== Pseudomonas aeruginosa PA3018, Uncharacterized protein ==

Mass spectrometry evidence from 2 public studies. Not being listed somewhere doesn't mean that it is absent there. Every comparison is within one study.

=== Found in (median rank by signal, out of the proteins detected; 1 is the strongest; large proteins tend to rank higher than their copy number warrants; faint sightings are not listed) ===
• cultured cells (Pseudomonas aeruginosa with Pseudomonas phage WCHPA-P1) [rank 1700 of 3400 (1 study)]

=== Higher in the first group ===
• Pseudomonas aeruginosa cultured in LB medium to early stationary phase | oxaborole-resistant mutant 5 vs wild type | quantified only in Mutant 5 (n=4)
• Pseudomonas aeruginosa cultured in LB medium to early stationary phase | oxaborole-resistant mutant 7 vs wild type | quantified only in Mutant 7 (n=4)
• Pseudomonas aeruginosa cultured in LB medium to early stationary phase | oxaborole-resistant mutant 10 vs wild type | quantified only in Mutant 10 (n=4)
• Pseudomonas aeruginosa cultured in LB medium to early stationary phase | oxaborole-resistant mutant 11 vs wild type | quantified only in Mutant 11 (n=4)